# l(2)05714, Lethal (2) 05714, isoform B in Drosophila melanogaster

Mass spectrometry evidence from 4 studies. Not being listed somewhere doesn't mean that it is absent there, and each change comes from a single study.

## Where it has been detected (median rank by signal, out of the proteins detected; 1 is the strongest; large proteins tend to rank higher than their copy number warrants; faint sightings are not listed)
- prepupa [no. 4400 of 6900 (1 study)]

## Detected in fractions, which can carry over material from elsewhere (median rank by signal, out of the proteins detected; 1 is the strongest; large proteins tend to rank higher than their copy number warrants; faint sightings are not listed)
- embryo, nucleus [no. 960 of 3600 (1 study)]

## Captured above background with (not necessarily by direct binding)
- hangover-FLAG anti-FLAG IP vs untagged control anti-FLAG IP — nuclear extracts of Drosophila S2 cells — 8.8x (n=3)

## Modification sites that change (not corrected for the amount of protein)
- K79 SUMOylation (diGly remnant on lysine) (Q9VMX2): 6xHis-SUMO-TR pull-down vs wild-type control pull-down — ovaries of adult Drosophila melanogaster, Ni-affinity purified and K-GG enriched — quantified only in His-SUMO (n=3)